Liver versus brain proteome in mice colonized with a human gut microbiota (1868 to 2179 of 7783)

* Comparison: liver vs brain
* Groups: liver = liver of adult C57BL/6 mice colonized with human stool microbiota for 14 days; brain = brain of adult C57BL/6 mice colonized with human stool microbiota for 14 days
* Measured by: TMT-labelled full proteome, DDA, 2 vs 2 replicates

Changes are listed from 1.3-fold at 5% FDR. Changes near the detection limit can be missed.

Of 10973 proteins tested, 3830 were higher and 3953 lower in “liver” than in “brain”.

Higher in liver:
gene	description	factor	same_direction_in	q
Sgms1	Phosphatidylcholine:ceramide cholinephosphotransferase 1	3.1×	2/2	0.0008
Rpl6	Large ribosomal subunit protein eL6	3.1×	2/2	0.0006
Ninj1	Ninjurin-1	3.1×	2/2	0.0006
Serpinf2	Alpha-2-antiplasmin	3.1×	2/2	0.0007
Colgalt1	Procollagen galactosyltransferase 1	3.1×	2/2	0.0006
Rack1	Small ribosomal subunit protein RACK1	3.1×	2/2	0.0006
Rps18	Small ribosomal subunit protein uS13	3.1×	2/2	0.0006
Pcbd2	Pterin-4-alpha-carbinolamine dehydratase 2	3.1×	2/2	0.0006
Igkv17-127	Immunoglobulin kappa variable 17-127	3.1×	2/2	0.0009
Arpc1b	Actin-related protein 2/3 complex subunit 1B	3.1×	2/2	0.0006
Krt19	Keratin, type I cytoskeletal 19	3.1×	2/2	0.0006
Hyou1	Hypoxia up-regulated protein 1	3.1×	2/2	0.0006
Bet1	BET1 homolog	3.1×	2/2	0.0006
Fam20a	Pseudokinase FAM20A	3.1×	2/2	0.0006
Rps19	Small ribosomal subunit protein eS19	3.1×	2/2	0.0006
Pgm1	Phosphoglucomutase-1	3.1×	2/2	0.0006
Loxl2	Lysyl oxidase homolog 2	3.1×	2/2	0.0009
Apol7a	Apolipoprotein L 7a	3.1×	2/2	0.0008
Tat	Tyrosine aminotransferase	3.1×	2/2	0.002
Manf	Mesencephalic astrocyte-derived neurotrophic factor	3.1×	2/2	0.0006
Gsto1	Glutathione S-transferase omega-1	3.1×	2/2	0.0007
Acadl	Long-chain specific acyl-CoA dehydrogenase, mitochondrial	3.1×	2/2	0.0006
Rin3	Ras and Rab interactor 3	3.1×	2/2	0.0006
Rpsa	Small ribosomal subunit protein uS2	3.1×	2/2	0.0006
FRRS1	Ferric-chelate reductase 1	3.1×	2/2	0.0006
Tram1	Translocating chain-associated membrane protein 1	3.1×	2/2	0.001
Ptpn6	Tyrosine-protein phosphatase non-receptor type 6	3.1×	2/2	0.0006
Lgmn	Legumain	3.1×	2/2	0.0006
Acad10	Acyl-CoA dehydrogenase family member 10	3.1×	2/2	0.0006
Nit1	Deaminated glutathione amidase	3.1×	2/2	0.0009
Tars1	Threonine--tRNA ligase 1, cytoplasmic	3.1×	2/2	0.0006
Rpl4	Large ribosomal subunit protein uL4	3.1×	2/2	0.0006
Faah	Fatty-acid amide hydrolase 1	3.1×	2/2	0.0009
Rps15	Small ribosomal subunit protein uS19	3.1×	2/2	0.0006
Cdk5rap3	CDK5 regulatory subunit-associated protein 3	3.1×	2/2	0.0006
Acsl4	Long-chain-fatty-acid--CoA ligase 4	3.1×	2/2	0.0006
Esd	S-formylglutathione hydrolase	3.1×	2/2	0.0006
Rpl35a	Large ribosomal subunit protein eL33	3.1×	2/2	0.0006
Rdh10	Retinol dehydrogenase 10	3×	2/2	0.0006
Crb3	Protein crumbs homolog 3	3×	2/2	0.0006
Rex1bd	Required for excision 1-B domain-containing protein	3×	2/2	0.0006
Rdx	Radixin	3×	2/2	0.0006
Rpl28	Large ribosomal subunit protein eL28	3×	2/2	0.0006
Dnase1l3	Deoxyribonuclease gamma	3×	2/2	0.0007
Rpl18a	Large ribosomal subunit protein eL20	3×	2/2	0.0006
Man1a1	Mannosyl-oligosaccharide 1,2-alpha-mannosidase IA	3×	2/2	0.0006
Rpl8	Large ribosomal subunit protein uL2	3×	2/2	0.0006
Gclc	Glutamate--cysteine ligase catalytic subunit	3×	2/2	0.0006
Ivd	Isovaleryl-CoA dehydrogenase, mitochondrial	3×	2/2	0.0006
Cd4	T-cell surface glycoprotein CD4	3×	2/2	0.01
Gne	Bifunctional UDP-N-acetylglucosamine 2-epimerase/N-acetylmannosamine kinase	3×	2/2	0.0006
Sdf2l1	Stromal cell-derived factor 2-like protein 1	3×	2/2	0.0006
Rpl36a	Large ribosomal subunit protein eL42	3×	2/2	0.0006
Ccnk	Cyclin-K	3×	2/2	0.0006
Zfp825	Zinc finger protein 825	3×	2/2	0.003
Rpl32	Large ribosomal subunit protein eL32	3×	2/2	0.0006
Fcgr4	Low affinity immunoglobulin gamma Fc region receptor III-A	3×	2/2	0.0006
Slc6a13	Sodium- and chloride-dependent GABA transporter 2	3×	2/2	0.0006
Tfr2	Transferrin receptor protein 2	3×	2/2	0.0007
Rps8	Small ribosomal subunit protein eS8	3×	2/2	0.0006
Ppbp	Chemokine subfamily B Cys-X-Cys	3×	2/2	0.0009
Rpl23	Large ribosomal subunit protein uL14	3×	2/2	0.0006
Tf	Serotransferrin	3×	2/2	0.0009
Rps4x	Small ribosomal subunit protein eS4	3×	2/2	0.0006
Serping1	Plasma protease C1 inhibitor	3×	2/2	0.0006
Elmo3	Engulfment and cell motility protein 3	3×	2/2	0.0006
Irf2	Interferon regulatory factor 2	3×	2/2	0.0006
F12	Coagulation factor XII	3×	2/2	0.0007
Aifm1	Apoptosis-inducing factor 1, mitochondrial	3×	2/2	0.0006
Fmo2	Dimethylaniline monooxygenase [N-oxide-forming] 2	3×	2/2	0.001
Derl3	Derlin-3	3×	2/2	0.005
Acsm3	Acyl-coenzyme A synthetase ACSM3, mitochondrial	3×	2/2	0.0006
Nadk2	NAD kinase 2, mitochondrial	3×	2/2	0.0006
Nsdhl	Sterol-4-alpha-carboxylate 3-dehydrogenase, decarboxylating	3×	2/2	0.0006
Crot	Peroxisomal carnitine O-octanoyltransferase	3×	2/2	0.0006
Arhgef15	Rho guanine nucleotide exchange factor 15	3×	2/2	0.0006
Ctsa	Lysosomal protective protein	3×	2/2	0.0006
Ugt1a5	UDP-glucuronosyltransferase	3×	2/2	0.0006
Phlda1	Pleckstrin homology-like domain family A member 1	3×	2/2	0.0006
Ighg1	Ig gamma-1 chain C region, membrane-bound form	3×	2/2	0.0009
Lhpp	Phospholysine phosphohistidine inorganic pyrophosphate phosphatase	3×	2/2	0.0006
Rpl24	Large ribosomal subunit protein eL24	3×	2/2	0.0006
Myo1b	Unconventional myosin-Ib	3×	2/2	0.0006
Mlycd	Malonyl-CoA decarboxylase, mitochondrial	3×	2/2	0.0008
C9	Complement component C9	3×	2/2	0.002
Rpl10a	Large ribosomal subunit protein uL1	3×	2/2	0.0006
Swt1	Transcriptional protein SWT1	3×	2/2	0.003
Pdlim1	PDZ and LIM domain protein 1	3×	2/2	0.0006
Tor1aip2	Torsin-1A-interacting protein 2	3×	2/2	0.0006
Kif13b	Kinesin family member 13B	3×	2/2	0.0006
Acy3	N-acyl-aromatic-L-amino acid amidohydrolase (carboxylate-forming)	3×	2/2	0.005
Rpl7a	Large ribosomal subunit protein eL8	3×	2/2	0.0006
Mpst	3-mercaptopyruvate sulfurtransferase	3×	2/2	0.0006
Grb14	Growth factor receptor-bound protein 14	3×	2/2	0.0006
Cd36	Platelet glycoprotein 4	3×	2/2	0.0006
Hmbs	Porphobilinogen deaminase	3×	2/2	0.0006
Ifih1	Interferon-induced helicase C domain-containing protein 1	2.9×	2/2	0.0006
Tysnd1	Peroxisomal leader peptide-processing protease	2.9×	2/2	0.0006
Rpl19	Large ribosomal subunit protein eL19	2.9×	2/2	0.0006
Dnase1	Deoxyribonuclease-1	2.9×	2/2	0.0006
F5	Coagulation factor V	2.9×	2/2	0.0007
Rpl11	Large ribosomal subunit protein uL5	2.9×	2/2	0.0006
Afm	Afamin	2.9×	2/2	0.0006
Gvin1	Interferon-induced very large GTPase 1	2.9×	2/2	0.0006
Pex13	Peroxisomal membrane protein PEX13	2.9×	2/2	0.0006
Rpl29	Large ribosomal subunit protein eL29	2.9×	2/2	0.0006
Mia2	Melanoma inhibitory activity protein 2	2.9×	2/2	0.0006
Rps16	Small ribosomal subunit protein uS9	2.9×	2/2	0.0006
Mocos	Molybdenum cofactor sulfurase	2.9×	2/2	0.0006
Etfa	Electron transfer flavoprotein subunit alpha, mitochondrial	2.9×	2/2	0.0006
Tmem254	Transmembrane protein 254	2.9×	2/2	0.0006
Tex264	Testis-expressed protein 264 homolog	2.9×	2/2	0.0006
Pkp2	Plakophilin-2	2.9×	2/2	0.0006
Bche	Cholinesterase	2.9×	2/2	0.0006
Brms1	Breast cancer metastasis-suppressor 1 homolog	2.9×	2/2	0.0006
Rpl13	Large ribosomal subunit protein eL13	2.9×	2/2	0.0006
Rps15a	Small ribosomal subunit protein uS8	2.9×	2/2	0.0006
Prdx6	Peroxiredoxin-6	2.9×	2/2	0.0006
Bckdhb	2-oxoisovalerate dehydrogenase subunit beta, mitochondrial	2.9×	2/2	0.002
Stk40	Serine/threonine-protein kinase 40	2.9×	2/2	0.0006
Oxsm	3-oxoacyl-[acyl-carrier-protein] synthase, mitochondrial	2.9×	2/2	0.0006
Ctsc	Dipeptidyl peptidase 1	2.9×	2/2	0.0006
Ankzf1	tRNA endonuclease ANKZF1	2.9×	2/2	0.0006
Larp4	La-related protein 4	2.9×	2/2	0.0006
Sil1	Nucleotide exchange factor SIL1	2.9×	2/2	0.0006
Bco2	Carotenoid-cleaving dioxygenase, mitochondrial	2.9×	2/2	0.0006
Ngp	Neutrophilic granule protein	2.9×	2/2	0.0007
Sema4g	Semaphorin-4G	2.9×	2/2	0.0006
Bag3	BAG family molecular chaperone regulator 3	2.9×	2/2	0.0006
Slc44a3	Choline transporter-like protein 3	2.9×	2/2	0.0006
Slc25a10	Mitochondrial dicarboxylate carrier	2.9×	2/2	0.0006
Sult1e1	Sulfotransferase 1E1	2.9×	2/2	0.002
Lrrc3	Leucine-rich repeat-containing protein 3	2.9×	2/2	0.004
Rpl14	Large ribosomal subunit protein eL14	2.9×	2/2	0.0006
Dbi	Acyl-CoA-binding protein	2.9×	2/2	0.0006
Copz2	Coatomer subunit zeta-2	2.9×	2/2	0.0006
Rps28	Small ribosomal subunit protein eS28	2.9×	2/2	0.0006
Thbs1	Thrombospondin-1	2.9×	2/2	0.0009
Deptor	DEP domain-containing mTOR-interacting protein	2.9×	2/2	0.0006
H2-DMb1	Class II histocompatibility antigen, M beta 1 chain	2.9×	2/2	0.002
Rab17	Ras-related protein Rab-17	2.9×	2/2	0.0006
Bco1	Beta,beta-carotene 15,15'-dioxygenase	2.9×	2/2	0.0006
Pdia3	Protein disulfide-isomerase A3	2.9×	2/2	0.0006
Cyp4x1	Cytochrome P450 4X1	2.9×	2/2	0.003
Lima1	LIM domain and actin-binding protein 1	2.9×	2/2	0.0006
Igkv5-39	Immunoglobulin kappa variable 5-39	2.9×	2/2	0.01
Upp2	Uridine phosphorylase 2	2.8×	2/2	0.0006
Rpl37a	Large ribosomal subunit protein eL43	2.8×	2/2	0.0006
Pla1a	Phospholipase A1 member A	2.8×	2/2	0.0007
Lpcat3	Lysophospholipid acyltransferase 5	2.8×	2/2	0.0006
Ddx10	Probable ATP-dependent RNA helicase DDX10	2.8×	2/2	0.0006
Gpn2	GPN-loop GTPase 2	2.8×	2/2	0.0006
Hibadh	3-hydroxyisobutyrate dehydrogenase, mitochondrial	2.8×	2/2	0.0006
Selenoo	Protein adenylyltransferase SelO, mitochondrial	2.8×	2/2	0.0006
Kng1	Kininogen-1	2.8×	2/2	0.0006
Fpgs	Folylpolyglutamate synthase, mitochondrial	2.8×	2/2	0.0006

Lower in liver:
gene	description	factor	same_direction_in	q
Nt5m	5'(3')-deoxyribonucleotidase, mitochondrial	3.7×	2/2	0.0007
Efhd2	EF-hand domain-containing protein D2	3.7×	2/2	0.0006
C1ql3	Complement C1q-like protein 3	3.7×	2/2	0.0007
Efnb3	Ephrin-B3	3.7×	2/2	0.0006
Mark4	MAP/microtubule affinity-regulating kinase 4	3.7×	2/2	0.0008
Traf3	TNF receptor-associated factor 3	3.7×	2/2	0.0006
Clec2l	C-type lectin domain family 2 member L	3.7×	2/2	0.0008
Ca4	Carbonic anhydrase 4	3.7×	2/2	0.0006
Pitpnc1	Cytoplasmic phosphatidylinositol transfer protein 1	3.7×	2/2	0.0006
Rundc3b	RUN domain-containing protein 3B	3.6×	2/2	0.0006
Elmo2	Engulfment and cell motility protein 2	3.6×	2/2	0.0006
Ddhd1	Phospholipase DDHD1	3.6×	2/2	0.0006
Sstr2	Somatostatin receptor type 2	3.6×	2/2	0.001
Chl1	Neural cell adhesion molecule L1-like protein	3.6×	2/2	0.0006
Macroh2a2	Core histone macro-H2A.2	3.6×	2/2	0.0006
Add2	Beta-adducin	3.6×	2/2	0.0006
Pitpnm3	Membrane-associated phosphatidylinositol transfer protein 3	3.6×	2/2	0.0007
Oscp1	Protein OSCP1	3.6×	2/2	0.0006
Mink1	Misshapen-like kinase 1	3.6×	2/2	0.0006
Ubxn6	UBX domain-containing protein 6	3.6×	2/2	0.0006
Arhgef2	Rho guanine nucleotide exchange factor 2	3.6×	2/2	0.0006
Rnf220	E3 ubiquitin-protein ligase Rnf220	3.6×	2/2	0.0006
Ttbk1	Tau-tubulin kinase 1	3.6×	2/2	0.0006
Kctd1	BTB/POZ domain-containing protein KCTD1	3.6×	2/2	0.0006
Cpne9	Copine-9	3.6×	2/2	0.0006
Tmem67	Meckelin	3.6×	2/2	0.0006
Megf10	Multiple epidermal growth factor-like domains protein 10	3.6×	2/2	0.0007
Galnt13	Polypeptide N-acetylgalactosaminyltransferase 13	3.6×	2/2	0.0006
Cdh4	Cadherin-4	3.6×	2/2	0.001
Chrm3	Muscarinic acetylcholine receptor M3	3.6×	2/2	0.0007
Ache	Acetylcholinesterase	3.6×	2/2	0.001
Kras	GTPase KRas	3.6×	2/2	0.0006
Slc8a3	Sodium/calcium exchanger 3	3.6×	2/2	0.0006
Atp1b1	Sodium/potassium-transporting ATPase subunit beta-1	3.6×	2/2	0.0006
Mthfd1l	Monofunctional C1-tetrahydrofolate synthase, mitochondrial	3.6×	2/2	0.0009
Sfxn5	Sideroflexin-5	3.6×	2/2	0.0006
Rab27b	Ras-related protein Rab-27B	3.6×	2/2	0.0008
Lonrf2	LON peptidase N-terminal domain and ring finger 2	3.6×	2/2	0.001
Atcay	Caytaxin	3.6×	2/2	0.0007
Pcdhga12	Protocadherin gamma A12	3.6×	2/2	0.0008
Rhog	Rho-related GTP-binding protein RhoG	3.6×	2/2	0.0006
Dkk3	Dickkopf-related protein 3	3.6×	2/2	0.001
Bmerb1	bMERB domain-containing protein 1	3.6×	2/2	0.0006
Baalc	Brain and acute leukemia cytoplasmic protein	3.6×	2/2	0.0006
Brsk1	Serine/threonine-protein kinase BRSK1	3.6×	2/2	0.0006
Gsdme	Gasdermin-E	3.6×	2/2	0.0006
Scamp1	Secretory carrier-associated membrane protein 1	3.6×	2/2	0.0009
Dynll2	Dynein light chain 2, cytoplasmic	3.6×	2/2	0.0006
Mtcl3	Microtubule cross-linking factor 3	3.6×	2/2	0.0006
Stx6	Syntaxin-6	3.5×	2/2	0.0006
Nell2	Protein kinase C-binding protein NELL2	3.5×	2/2	0.0007
Ryr2	Ryanodine receptor 2	3.5×	2/2	0.0006
Elovl4	Very long chain fatty acid elongase 4	3.5×	2/2	0.03
Tuba8	Tubulin alpha-8 chain	3.5×	2/2	0.0006
Q8K207	Uncharacterized protein C1orf21 homolog	3.5×	2/2	0.0006
Cirbp	Cold-inducible RNA-binding protein	3.5×	2/2	0.002
Gng12	Guanine nucleotide-binding protein G(I)/G(S)/G(O) subunit gamma-12	3.5×	2/2	0.0006
Ahcyl2	Putative adenosylhomocysteinase 3	3.5×	2/2	0.0006
Kalrn	Kalirin	3.5×	2/2	0.0006
Shisa7	Protein shisa-7	3.5×	2/2	0.0006
Robo2	Roundabout homolog 2	3.5×	2/2	0.0006
Dusp15	Dual specificity protein phosphatase 15	3.5×	2/2	0.001
Katnb1	Katanin p80 WD40 repeat-containing subunit B1	3.5×	2/2	0.0006
Kcnd2	A-type voltage-gated potassium channel KCND2	3.5×	2/2	0.0007
Rbfox1	RNA binding protein fox-1 homolog 1	3.5×	2/2	0.0008
Cadm4	Cell adhesion molecule 4	3.5×	2/2	0.0006
Msi1	RNA-binding protein Musashi homolog 1	3.5×	2/2	0.0009
Homer1	Homer protein homolog 1	3.5×	2/2	0.0006
Gabra4	Gamma-aminobutyric acid receptor subunit alpha-4	3.5×	2/2	0.0006
Unc5c	Netrin receptor UNC5C	3.5×	2/2	0.0006
Atp8a2	Phospholipid-transporting ATPase IB	3.5×	2/2	0.0008
Rab11fip5	Rab11 family-interacting protein 5	3.5×	2/2	0.0006
Nyap2	Neuronal tyrosine-phosphorylated phosphoinositide-3-kinase adapter 2	3.5×	2/2	0.0007
Nudt3	Diphosphoinositol polyphosphate phosphohydrolase 1	3.5×	2/2	0.0006
Fyn	Tyrosine-protein kinase Fyn	3.5×	2/2	0.0006
Stx12	Syntaxin-12	3.5×	2/2	0.0006
Nat8l	N-acetylaspartate synthetase	3.5×	2/2	0.0006
Efr3b	Protein EFR3 homolog B	3.5×	2/2	0.0007
Scoc	Short coiled-coil protein	3.5×	2/2	0.0007
Gprasp2	G-protein coupled receptor-associated sorting protein 2	3.5×	2/2	0.002
Prex1	Phosphatidylinositol 3,4,5-trisphosphate-dependent Rac exchanger 1 protein	3.5×	2/2	0.0006
Stambpl1	AMSH-like protease	3.5×	2/2	0.0007
Enpp6	Glycerophosphocholine cholinephosphodiesterase ENPP6	3.5×	2/2	0.0006
Trpc4	Short transient receptor potential channel 4	3.5×	2/2	0.001
Ube2o	(E3-independent) E2 ubiquitin-conjugating enzyme UBE2O	3.5×	2/2	0.0007
Klc1	Kinesin light chain 1	3.5×	2/2	0.0006
Ppp2r5e	Serine/threonine-protein phosphatase 2A 56 kDa regulatory subunit epsilon isoform	3.5×	2/2	0.0006
Rgs7bp	Regulator of G-protein signaling 7-binding protein	3.5×	2/2	0.0006
Wdr7	WD repeat-containing protein 7	3.5×	2/2	0.0006
Mapk11	Mitogen-activated protein kinase 11	3.5×	2/2	0.0006
Sv2c	Synaptic vesicle glycoprotein 2C	3.5×	2/2	0.0008
Dlg3	Disks large homolog 3	3.5×	2/2	0.0006
Rimbp2	RIMS-binding protein 2	3.5×	2/2	0.0007
Hecw2	E3 ubiquitin-protein ligase HECW2	3.5×	2/2	0.0007
Adgrb2	Adhesion G protein-coupled receptor B2	3.5×	2/2	0.0008
Cdkl5	Cyclin-dependent kinase-like 5	3.5×	2/2	0.0007
Csnk1g1	Casein kinase I isoform gamma-1	3.5×	2/2	0.0006
Apba1	Amyloid-beta A4 precursor protein-binding family A member 1	3.5×	2/2	0.0006
Slc32a1	Vesicular inhibitory amino acid transporter	3.5×	2/2	0.0006
Marcksl1	MARCKS-related protein	3.5×	2/2	0.0006
Gfra2	GDNF family receptor alpha-2	3.4×	2/2	0.0006
Stk32a	Serine/threonine-protein kinase 32A	3.4×	2/2	0.0006
Map9	Microtubule-associated protein 9	3.4×	2/2	0.0006
Npepps	Puromycin-sensitive aminopeptidase	3.4×	2/2	0.0006
Alg6	Dolichyl pyrophosphate Man9GlcNAc2 alpha-1,3-glucosyltransferase	3.4×	2/2	0.0007
Cers4	Ceramide synthase 4	3.4×	2/2	0.0007
Acsm4	Acyl-coenzyme A synthetase ACSM4, mitochondrial	3.4×	2/2	0.01
Nlgn4l	Neuroligin 4-like	3.4×	2/2	0.0008
Kndc1	Kinase non-catalytic C-lobe domain-containing protein 1	3.4×	2/2	0.0008
Mapk8ip3	C-Jun-amino-terminal kinase-interacting protein 3	3.4×	2/2	0.0006
Nova2	RNA-binding protein Nova-2	3.4×	2/2	0.0006
Fam81a	Protein FAM81A	3.4×	2/2	0.0006
Slc4a3	Anion exchange protein 3	3.4×	2/2	0.0008
Gdap1l1	Ganglioside-induced differentiation-associated protein 1-like 1	3.4×	2/2	0.0006
Slitrk5	SLIT and NTRK-like protein 5	3.4×	2/2	0.0006
Dip2b	Disco-interacting protein 2 homolog B	3.4×	2/2	0.0006
Grin2c	Glutamate receptor ionotropic, NMDA 2C	3.4×	2/2	0.0006
Rab8b	Ras-related protein Rab-8B	3.4×	2/2	0.0006
Rgs12	Regulator of G-protein signaling 12	3.4×	2/2	0.0006
Lrrc8b	Volume-regulated anion channel subunit LRRC8B	3.4×	2/2	0.0006
Lingo1	Leucine-rich repeat and immunoglobulin-like domain-containing nogo receptor-interacting protein 1	3.4×	2/2	0.0006
Septin11	Septin-11	3.4×	2/2	0.0006
Numbl	Numb-like protein	3.4×	2/2	0.0006
Slitrk2	SLIT and NTRK-like protein 2	3.4×	2/2	0.0006
Kbtbd11	Kelch repeat and BTB domain-containing protein 11	3.4×	2/2	0.0006
Diras1	GTP-binding protein Di-Ras1	3.4×	2/2	0.0006
Adgrl3	Adhesion G protein-coupled receptor L3	3.4×	2/2	0.0006
Sort1	Sortilin	3.4×	2/2	0.0006
Cadps2	Calcium-dependent secretion activator 2	3.4×	2/2	0.0006
Sphkap	A-kinase anchor protein SPHKAP	3.4×	2/2	0.0006
Maoa	Amine oxidase [flavin-containing] A	3.4×	2/2	0.0006
C1qtnf4	Complement C1q tumor necrosis factor-related protein 4	3.4×	2/2	0.002
Armcx3	Armadillo repeat-containing X-linked protein 3	3.4×	2/2	0.0006
Gpc3	Glypican-3	3.4×	2/2	0.0006
Lxn	Latexin	3.4×	2/2	0.0008
Rab23	Ras-related protein Rab-23	3.4×	2/2	0.0007
Cpne5	Copine-5	3.4×	2/2	0.0007
Pitpnm2	Membrane-associated phosphatidylinositol transfer protein 2	3.4×	2/2	0.0008
Kifap3	Kinesin-associated protein 3	3.4×	2/2	0.0006
Mobp	Myelin-associated oligodendrocyte basic protein	3.4×	2/2	0.003
Dync1li2	Cytoplasmic dynein 1 light intermediate chain 2	3.4×	2/2	0.0006
Fry	Protein furry homolog	3.4×	2/2	0.0006
Clmp	CXADR-like membrane protein	3.4×	2/2	0.002
Begain	Brain-enriched guanylate kinase-associated protein	3.4×	2/2	0.0006
Tenm4	Teneurin-4	3.4×	2/2	0.0006
Ubl3	Ubiquitin-like protein 3	3.4×	2/2	0.0006
Atat1	Alpha-tubulin N-acetyltransferase 1	3.4×	2/2	0.001
Cep170b	Centrosomal protein of 170 kDa protein B	3.4×	2/2	0.0007
Grin2b	Glutamate receptor ionotropic, NMDA 2B	3.4×	2/2	0.0006
Sybu	Syntabulin	3.4×	2/2	0.0006
Nuak1	NUAK family SNF1-like kinase 1	3.3×	2/2	0.0006
Katnal1	Katanin p60 ATPase-containing subunit A-like 1	3.3×	2/2	0.0006
Nipsnap2	Protein NipSnap homolog 2	3.3×	2/2	0.0006
Hnrnpdl	Heterogeneous nuclear ribonucleoprotein D-like	3.3×	2/2	0.0006
Abhd10	Palmitoyl-protein thioesterase ABHD10, mitochondrial	3.3×	2/2	0.0006
Tspyl5	Testis-specific Y-encoded-like protein 5	3.3×	2/2	0.0008